V-type immunoglobulin domain-containing suppressor of T-cell activation (VSIR) in Homo sapiens

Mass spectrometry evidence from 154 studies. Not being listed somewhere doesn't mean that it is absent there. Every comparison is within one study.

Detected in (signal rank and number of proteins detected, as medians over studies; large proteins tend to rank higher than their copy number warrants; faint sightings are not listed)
  platelets — #880 of 3500 (5 studies, 690 to 2000)
  neutrophils — #850 of 3100 (4 studies, 280 to 920)
  chorionic villi — #640 of 1500 (1 study)
  chorionic villus — #440 of 680 (1 study)
  placenta — #880 of 2500 (1 study)
  blood neutrophils — #1200 of 3500 (10 studies, middle half 900 to 1500)
  peripheral blood leukocytes — #1300 of 4100 (1 study)
  blood platelets — #930 of 1900 (3 studies, 720 to 1000)
  placental villi (Homo sapiens with Zika virus) — #1200 of 3200 (1 study)
  placental villi — #1200 of 3200 (1 study)
  vertebra bone marrow — #1600 of 5400 (1 study)
  blood — #1400 of 3400 (1 study)
  pelvis bone marrow — #1800 of 5500 (1 study)
  monocytes — #1400 of 3000 (3 studies, 920 to 1600)
  jejunal mucosa — #2200 of 6400 (1 study)
  bone marrow plasma cells — #1500 of 2800 (1 study)
  OCI-AML3 cells — #1900 of 4300 (1 study)
  head and neck squamous cell carcinoma tumor — #2800 of 9200 (1 study)
  acute myeloid leukemia cells — #1900 of 4300 (1 study)
  pelvis — #2200 of 5400 (1 study)
  TEX cells — #2500 of 6800 (1 study)
  leukemic stem/progenitor cells — #2700 of 7800 (1 study)
  AML cells — #2500 of 6300 (2 studies, 1900 to 3100)
  H226 cells — #1800 of 3100 (1 study)
  kidney — #1700 of 2900 (1 study)
  peripheral blood leukemia cells — #2500 of 5600 (3 studies, 2300 to 2800)
  peripheral blood mononuclear cells — #2700 of 6300 (2 studies, 1200 to 4100)
  NB4 cells — #2100 of 3800 (1 study)
  AML blasts — #2600 of 5800 (2 studies, 1700 to 3500)
  vertebra — #2600 of 5700 (1 study)
  MUTZ-3 cells — #2400 of 4200 (1 study)
  spleen — #2100 of 3200 (1 study)
  intermediate monocytes — #2400 of 4100 (1 study)
  ovarian tumor — #3400 of 8100 (2 studies, 1900 to 4900)
  HFFF2 cells — #3100 of 6700 (1 study)
  bronchoalveolar lavage fluid — #2600 of 4600 (1 study)
  iPSC-derived microglia — #3300 of 6700 (2 studies, 2700 to 3800)
  heart — #2700 of 4400 (1 study)
  thoracic aorta — #3300 of 6800 (1 study)
  occipital cortex — #2600 of 3800 (1 study)
  peripheral blood AML blasts — #3100 of 5500 (1 study)
  T cells — #2700 of 4000 (1 study)
  skull bone marrow — #2800 of 4300 (1 study)
  monocyte-derived macrophages — #3000 of 5000 (2 studies, 2800 to 3100)
  colon — #3200 of 5800 (2 studies, 2800 to 3600)
  keratinocytes — #2900 of 4300 (1 study)
  CD4+CCR6- T cells — #3100 of 5000 (1 study)
  skull — #3200 of 5100 (1 study)
  jejunal enteroids — #3700 of 6700 (1 study)
  THP-1 cells — #3500 of 6200 (2 studies, 2700 to 4300)
  lung — #4500 of 9800 (2 studies, 3200 to 5800)
  articular chondrocytes — #3900 of 7200 (1 study)
  iPSC-derived macrophages — #3300 of 5300 (1 study)
  mobilized peripheral blood CD34+ cells — #4200 of 8300 (1 study)
  pericytes (Homo sapiens with Human immunodeficiency virus 1 with Severe acute respiratory syndrome coronavirus 2) — #3700 of 6500 (1 study)
  pericytes — #3700 of 6500 (1 study)
  pericytes (Homo sapiens with Severe acute respiratory syndrome coronavirus 2) — #3800 of 6500 (1 study)
  jejunal enterocytes — #3700 of 6200 (1 study)
  tonsil — #3300 of 5000 (1 study)
  THP-1 macrophages — #3800 of 6300 (2 studies, 3800 to 3900)
  THP-1 macrophages (Homo sapiens with Vaccinia virus) — #4100 of 7200 (1 study)
  U937 cells — #3900 of 6400 (3 studies, 2900 to 4000)
  K562 cells — #4300 of 7300 (3 studies, 3800 to 4400)
  mesangial cells — #4300 of 6800 (1 study)
  MDA-MB-231 cells — #5100 of 9400 (1 study)
  pancreatic tumor — #4800 of 8200 (2 studies, 4700 to 4900)
  hepatic stellate cells — #4200 of 6400 (1 study)
  CD4+ T cells — #4700 of 7700 (1 study)
  NCI-H929 cells — #5000 of 8500 (1 study)
  HCT116 cells — #4900 of 7900 (4 studies, 3700 to 7300)
  Ramos cells — #4600 of 6800 (1 study)
  HFFF2 cells (Homo sapiens with Human betaherpesvirus 5) — #4700 of 6800 (1 study)
  synovial membrane — #4700 of 7000 (1 study)
  HaCaT cells — #5400 of 8400 (1 study)
  BT-20 cells — #5300 of 8100 (1 study)
  valve interstitial cells — #5200 of 7600 (1 study)
  SW480 cells — #5800 of 8500 (1 study)
  Huh7 cells — #7000 of 11000 (1 study)

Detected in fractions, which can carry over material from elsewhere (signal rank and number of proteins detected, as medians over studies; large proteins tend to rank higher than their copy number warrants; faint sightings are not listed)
  myoblasts, membranes — #220 of 3000 (1 study)
  HF-TERT fibroblasts, cell surface (Homo sapiens with human cytomegalovirus) — #200 of 1700 (1 study)
  monocytes, cell surface — #120 of 500 (1 study)
  THP-1 cells, cell surface — #160 of 540 (1 study)
  MRC-5 cells, membranes — #420 of 2800 (1 study)
  HaCaT cells, cell surface — #280 of 1100 (1 study)
  pancreatic stellate cells, cell surface — #410 of 1800 (1 study)

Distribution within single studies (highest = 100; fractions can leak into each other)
  biliary tract cancer cell lines 100, upper aerodigestive tract cancer cell lines 85, stomach cancer cell lines 67, pancreas cancer cell lines 56, down to bone cancer cell lines 11
  BT-549 cells 100, HCC1937 cells 86, HCC70 cells 74, HCC1954 cells 50, down to LCC2 cells 33
  HCC1143 cells 100, BT-20 cells 91, HCC38 cells 82, MDA-MB-157 cells 71, down to T47D cells 37
  HCC1937 cells 100, HCC2157 cells 85, MDA-MB-468 cells 80, BT-549 cells 56, down to MDA-MB-453 cells 46
  Kupffer cells 100, hepatic stellate cells 7, liver sinusoidal endothelial cells 4

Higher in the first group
  gemcitabine (20 nM, 24 h) vs untreated [human A375 melanoma cells]: 1.7× (n=3)
  gefitinib (24 h) vs untreated, both with control siRNA [human A431 epidermoid carcinoma cells]: 1.4× (n=3)
  gefitinib (48 h) vs untreated, both with control siRNA [human A431 epidermoid carcinoma cells]: 1.7× (n=3)
  DZNep vs vehicle, SARS-CoV infected [human A549-ACE2 cells]: 1.6× (n=4)
  TGS1 knockdown vs control shRNA [human acute myeloid leukaemia cells]: 1.6× (n=3)
  alpha variant SARS-CoV-2 (7 days) vs not infected [human Calu-3 lung adenocarcinoma cells]: 1.4× (n=3)
  FBL knockdown vs scrambled control, 48 h [cultured human cells]: 1.4× (n=3)
  14 days on 2D polystyrene vs day 0 [CD34-positive hematopoietic stem cells from mobilized peripheral blood of healthy donors, expanded in vitro]: 2.9× (n=4)
  14 days on 3D PDMS scaffolds vs day 0 [CD34-positive hematopoietic stem cells from mobilized peripheral blood of healthy donors, expanded in vitro]: 3× (n=4)
  CAVIN1 knockdown vs non-targeting control siRNA [human HT-29 colorectal adenocarcinoma cells]: 1.5× (n=6)
  DMAG-17 (3 days) vs untreated [proliferative early-passage human IMR90 lung fibroblasts]: 11× (n=3)
  replicative senescence vs proliferative [human IMR90 lung fibroblasts]: 1.5× (n=4)
  induced hepatocytes vs iPSCs, both control [induced hepatocytes differentiated from human iPSCs in culture vs human induced pluripotent stem cells]: quantified only in iHep control (n=5)
  MYLIP knockdown vs non-targeting control [lysosomes isolated by Lyso-IP from human K562 CRISPRi cells (total lysosomal extract)]: 2.2× (n=3)
  ATP6V1E1 knockdown vs non-targeting control [lysosomes isolated by Lyso-IP from human K562 CRISPRi cells (total lysosomal extract)]: 1.7× (n=3)
  differentiation day 1 (24 h) vs proliferating myoblasts (day -1) [immortalized human KM155C25 skeletal muscle satellite cells]: 2× (n=3)
  differentiation day 2 (48 h) vs proliferating myoblasts (day -1) [immortalized human KM155C25 skeletal muscle satellite cells]: 1.9× (n=3)
  differentiation day 3 (72 h) vs proliferating myoblasts (day -1) [immortalized human KM155C25 skeletal muscle satellite cells]: 2.1× (n=3)
  differentiation day 4 (96 h) vs proliferating myoblasts (day -1) [immortalized human KM155C25 skeletal muscle satellite cells]: 2.1× (n=3)
  palbociclib (7 days) vs DMSO, in serum-containing medium [human MDA-MB-231 breast cancer cells]: 6.8× (n=2)
  palbociclib (7 days) vs DMSO, serum-free medium for the last 24 h [human MDA-MB-231 breast cancer cells]: 4.1× (n=3)
  YKL-06-102 (24 h) vs DMSO [human MM.1S multiple myeloma cells]: 1.4× (n=2)
  wild-type COX4I1 cDNA vs empty vector [mitochondria isolated from COX4I1-knockout human MOLM-13 leukemia cells]: 1.4× (n=3)
  M1 polarization (LPS + IFN-gamma) vs M2 polarization (IL-4 + IL-13) [in vitro polarized macrophages derived from blood monocytes of healthy donors]: 2.4× (n=3)
  RMC-7977 (168 h) vs DMSO [human PANC-1 pancreatic cancer cells]: 2.1× (n=3)
  500 nM brequinar (7 days) vs DMSO [human PaTu-8902 pancreatic cancer cells]: 1.5× (n=3)
  12 h after enzymatic dissociation vs undissociated monolayer [human induced pluripotent stem cell-derived retinal pigment epithelium monolayers]: 1.9× (n=3)
  48 h after enzymatic dissociation vs undissociated monolayer [human induced pluripotent stem cell-derived retinal pigment epithelium monolayers]: 4.3× (n=3)
  differentiation for 10 days vs undifferentiated, wild type [human SH-SY5Y neuroblastoma cells]: quantified only in WT differentiated 10 (n=3)
  2 days after wounding vs 1 day after wounding [full-thickness skin biopsies from leg wounds of healthy older adults]: 1.7× (n=14)
  PMA-differentiated M0 macrophages vs undifferentiated THP-1 monocytes [PMA-differentiated human THP-1 macrophages vs human THP-1 cells]: 5.1× (n=3)
  prostratin vs untreated [human U1 promonocytic cells latently infected with HIV-1]: 1.8× (n=3)
  DON vs untreated [human U1 promonocytic cells latently infected with HIV-1]: 1.6× (n=3)
  DON plus prostratin vs untreated [human U1 promonocytic cells latently infected with HIV-1]: 1.7× (n=3)
  reconditioning with whole blood vs decellularized [tissue-engineered human veins]: 3.8× (n=15)
  aging vs control [human WI-38 fibroblast cells]: 3×

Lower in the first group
  22Rv1 prostate cancer cells vs benign RWPE-1 cells, both in MEM [human 22Rv1 prostate cancer cells vs human RWPE-1 benign prostate epithelial cells]: quantified only in RWPE-1 MEM (n=3)
  gemcitabine plus JNK-IN-8 vs gemcitabine alone [human A375 melanoma cells]: 1.6× (n=3)
  development group (neonates and infants) vs children and adults [brain microvessels isolated from post-mortem human cortex]: 2.4× (n=10)
  covalent PIN1 inhibitor CL41 vs DMSO [cultured human cells]: 1.8× (n=2)
  conversion into adipocyte-like cells vs non-converted fibroblasts [normal human dermal fibroblasts cultured in vitro]: 10× (n=6)
  vaccinia virus 18 h vs 18 h mock [human HFFF-TERT fibroblasts]: 1.4× (n=3)
  10 µM DUBTAC A1 (48 h) vs DMSO [human Huh7 cells]: 1.5× (n=3)
  iPSC 201B7 vs parental dermal fibroblasts [human induced pluripotent stem cells 201B7 vs human dermal fibroblasts HDF1388 in culture]: quantified only in Fibroblasts (n=3)
  erdafitinib-resistant vs parental [human JMSU1 bladder cancer cells]: 3.4× (n=3)
  imatinib-resistant ImR vs parental K562, both drug-free [human K562 chronic myeloid leukemia cells and their imatinib-resistant derivative ImR]: 2.3× (n=4)
  TGF-β for 48 h (samples labelled tgfb_1ug) vs untreated [primary human kidney proximal tubular epithelial cells (hTECs) expanded in culture]: 1.5× (n=3)
  TGF-β for 48 h (samples labelled tgfb_2ug) vs untreated [primary human kidney proximal tubular epithelial cells (hTECs) expanded in culture]: 1.5× (n=3)
  LNCaP prostate cancer cells vs benign RWPE-1 cells, both in MEM [human LNCaP prostate cancer cells vs human RWPE-1 benign prostate epithelial cells]: quantified only in RWPE-1 MEM (n=3)
  TGFb vs serum-free medium alone [human LX2 hepatic stellate cells]: 2.5× (n=3)
  M2 macrophages vs monocytes [monocyte-derived myeloid cells from healthy human blood donors vs monocytes from healthy human blood donors]: 3× (n=3)
  IFN-γ (24 h) vs no IFN-γ, both with negative control siRNA [human NCI-H1944 lung adenocarcinoma cells]: 1.3× (n=3)
  5 uM brequinar (24 h) vs DMSO [human PaTu-8902 pancreatic cancer cells]: 1.3× (n=3)
  PC3 prostate cancer cells vs benign RWPE-1 cells, both in MEM [human PC3 prostate cancer cells vs human RWPE-1 benign prostate epithelial cells]: quantified only in RWPE-1 MEM (n=3)
  TiO2 nanoparticles (25 µg/mL, 48 h) vs untreated [conditioned medium of term human placental explants]: quantified only in untreated (n=4)
  KSFM vs MEM culture medium in RWPE-1 cells [human RWPE-1 benign prostate epithelial cells]: 2.7× (n=3)
  MVA infection (12 h) vs mock-infected (12 h) [PMA-differentiated human THP-1 macrophages]: 1.6× (n=2)
  MVA infection with cytosine arabinoside (12 h) vs mock-infected (12 h) [PMA-differentiated human THP-1 macrophages]: 1.7× (n=2)
  prostratin vs untreated [human U937 promonocytic cells]: 1.4× (n=3)
  DON plus prostratin vs untreated [human U937 promonocytic cells]: 1.3× (n=3)

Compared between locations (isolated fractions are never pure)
  membrane/organelle fraction vs cytosol, resting cells [Homo sapiens CD4+ T cells]: 3.6× higher (n=3)
  isolated cerebral vessels vs bulk cortical tissue [cortical brain tissue of healthy adult humans]: 22× higher (n=4)
  cultured fibroblasts vs cultured keratinocytes [Homo sapiens]: 7.8× higher (n=5)
  skull vs pelvis [Homo sapiens]: 1.7× lower (n=15)

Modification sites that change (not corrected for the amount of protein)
  S235 phosphorylation (Q9H7M9): HBSS starvation (1 h) vs fed DMEM [human A549 cells]: 1.9× higher (n=6)
  S235 phosphorylation (Q9H7M9): 10% serum (10 min) vs untreated [human cardiac myocytes (HCM) in culture]: 3× higher (n=4)
  S235 phosphorylation (Q9H7M9): 10% serum (10 min) vs untreated [human DLD-1 cells]: 23× higher (n=4)
  S235 phosphorylation (Q9H7M9): 10% serum (10 min) vs untreated [human HaCaT cells]: 17× higher (n=4)
  S235 phosphorylation (Q9H7M9): overnight delay vs direct processing, both snap-frozen [mononuclear cells from acute myeloid leukemia patient blood, snap-frozen]: 1.8× higher (n=2)
  S235 phosphorylation (Q9H7M9): 10% serum (10 min) vs untreated [human ML-1 cells]: 2.9× higher (n=4)
  S235 phosphorylation (Q9H7M9): vvDD-IL2 vaccinia virus infection vs mock [human PANC-1 pancreatic carcinoma cells]: 1.5× higher (n=4)
  S235 phosphorylation (Q9H7M9): copanlisib plus subasumstat (24 h) vs vehicle control (24 h) [human pancreatic ductal adenocarcinoma cells]: 1.7× higher (n=3)
  S235 phosphorylation (Q9H7M9): DYRK1A(WT)-SFB overexpression vs parental [human RPE-1 retinal pigment epithelial cells]: 3.2× higher (n=4)
  S235 phosphorylation (Q9H7M9): kinase-dead DYRK1A(K188R)-SFB vs wild-type DYRK1A-SFB overexpression [human RPE-1 retinal pigment epithelial cells]: 2× lower (n=4)
  S235 phosphorylation (Q9H7M9): SCF (8 min) vs untreated [human skin-derived mast cells cultured from skin]: quantified only in SCF 8 min (n=3)
  S235 phosphorylation (Q9H7M9): SCF (30 min) vs untreated [human skin-derived mast cells cultured from skin]: quantified only in SCF 30 min (n=3)
  S235 phosphorylation (Q9H7M9): SCF (8 min) vs untreated [human skin-derived mast cells cultured from foreskin tissue]: quantified only in SCF 8 min (n=3)
  S235 phosphorylation (Q9H7M9): SCF (30 min) vs untreated [human skin-derived mast cells cultured from foreskin tissue]: quantified only in SCF 30 min (n=3)
  S235 phosphorylation (Q9H7M9): TNF (15 min) vs untreated [human U937 cells (control clones)]: 3.9× higher (n=7)
  S248 phosphorylation (Q9H7M9): CRP-XL (10 µg/ml, 5 min) vs resting [washed blood platelets from healthy adult volunteers]: 2× higher (n=5)
  S248 phosphorylation (Q9H7M9): overnight delay vs direct processing, both snap-frozen [mononuclear cells from acute myeloid leukemia patient blood, snap-frozen]: 5.7× higher (n=2)
  S248 phosphorylation (Q9H7M9): DYRK1A(WT)-SFB overexpression vs parental [human RPE-1 retinal pigment epithelial cells]: 1.5× higher (n=4)
  S264 phosphorylation (Q9H7M9): overnight delay vs direct processing, both snap-frozen [mononuclear cells from acute myeloid leukemia patient blood, snap-frozen]: 3.3× higher (n=2)
  S264 phosphorylation (Q9H7M9): 10% serum (10 min) vs untreated [human ML-1 cells]: 44× higher (n=4)
  S287 phosphorylation (Q9H7M9): LB-100 (4 µM, 12 h) vs untreated [human SW-480 colorectal adenocarcinoma cells]: 2.9× higher (n=4)